== Rattus norvegicus Coch (Cochlin) ==

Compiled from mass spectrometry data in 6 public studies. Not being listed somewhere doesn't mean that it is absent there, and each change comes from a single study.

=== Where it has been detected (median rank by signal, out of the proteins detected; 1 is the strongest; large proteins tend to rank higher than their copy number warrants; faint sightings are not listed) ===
- cochlea	no. 5 of 2000 (1 study)
- cerebrospinal fluid	no. 110 of 730 (2 studies, 43 to 170)
- glomerulus	no. 2600 of 6200 (1 study)
- trigeminal ganglion	no. 2900 of 4800 (1 study)
- frontal cortex	no. 3100 of 4800 (1 study)

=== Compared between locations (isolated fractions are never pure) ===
- Rattus norvegicus | tubules vs glomeruli, after ex vivo perifusion | 13× lower (n=3)